## RAP1A, member of RAS oncogene family (RAP1A), Sus scrofa [F2Z5K3]

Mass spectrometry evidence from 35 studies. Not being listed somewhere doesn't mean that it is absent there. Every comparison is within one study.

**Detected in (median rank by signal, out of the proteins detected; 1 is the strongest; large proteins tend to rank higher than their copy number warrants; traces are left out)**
- pancreatic ductal organoids  rank 240 of 8300 (1 study)
- lung  rank 280 of 4600 (1 study)
- caudate nucleus  rank 320 of 5100 (1 study)
- proximal colon  rank 270 of 3500 (1 study)
- cecum  rank 310 of 3500 (1 study)
- cerebral cortex  rank 400 of 4600 (1 study)
- glomerulus  rank 220 of 1400 (1 study)
- distal colon  rank 350 of 3200 (1 study)
- artery  rank 290 of 2100 (1 study)
- right atrium  rank 460 of 5200 (1 study)
- stomach pylorus  rank 390 of 3000 (1 study)
- kidney  rank 420 of 3300 (1 study)
- stomach fundus  rank 370 of 2400 (1 study)
- left atrium  rank 550 of 5200 (1 study)
- right ventricle  rank 570 of 5000 (1 study)
- left ventricle  rank 570 of 5000 (1 study)
- ileum  rank 520 of 3300 (1 study)
- jejunum  rank 540 of 3500 (1 study)
- longissimus dorsi muscle  rank 860 of 5100 (1 study)
- lung  rank 890 of 4200 (2 studies, 250 to 1500)
- peripheral blood mononuclear cells  rank 760 of 2800 (1 study)
- pancreas  rank 1200 of 6500 (2 studies, 570 to 1800)
- fermented sausage (Sus scrofa with Lactococcus lactis)  rank 770 of 1900 (1 study)
- liver  rank 1100 of 3700 (2 studies, 920 to 1300)
- heart  rank 810 of 1400 (1 study)
- duodenum  rank 1400 of 3500 (1 study)
- sperm  rank 1000 of 1800 (1 study)
- skeletal muscle  rank 1400 of 3000 (1 study)
- heart left ventricle  rank 1200 of 2400 (2 studies, 560 to 1900)
- anterior pituitary cells  rank 2000 of 6400 (1 study)
- lung lower lobe  rank 1600 of 3200 (1 study)
- lung upper lobe  rank 1500 of 2900 (1 study)
- airway leukocytes  rank 1500 of 2400 (1 study)
- breast  rank 1500 of 2200 (1 study)
- granulosa cells  rank 2100 of 4300 (1 study)
- pituitary gland  rank 2700 of 6400 (1 study)
- endometrium  rank 3300 of 5100 (1 study)

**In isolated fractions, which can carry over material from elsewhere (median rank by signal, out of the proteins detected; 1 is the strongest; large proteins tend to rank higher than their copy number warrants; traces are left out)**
- gastric parietal cells, tubulovesicles  rank 44 of 2400 (1 study)
- gastric parietal cells, stimulation-associated vesicles  rank 53 of 2400 (1 study)
- seminal plasma, extracellular vesicles  rank 120 of 1500 (4 studies, 68 to 240)
- milk, extracellular vesicles  rank 56 of 280 (1 study)
- stomach, extracellular matrix  rank 110 of 560 (1 study)
- artery, decellularized extracellular matrix  rank 390 of 2400 (1 study)

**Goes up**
- 240 days vs 60 days of age, in backfat of Ningxiang barrow pigs: 1.5x (n=3)
- 360 days vs 60 days of age, in backfat of Ningxiang barrow pigs: 1.4x (n=3)

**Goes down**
- 6 months vs 0 months old, large-body Lijiang pigs, in longissimus dorsi muscle of large-body Lijiang pigs: 1.5x (n=3)